CL 76:13

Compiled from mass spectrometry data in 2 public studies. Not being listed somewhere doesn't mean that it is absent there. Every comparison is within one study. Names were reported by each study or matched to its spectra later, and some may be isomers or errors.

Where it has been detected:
  inguinal adipose tissue (Mus musculus) [1 study]
  perigonadal adipose tissue (Mus musculus) [1 study]
  heart (Mus musculus) [1 study]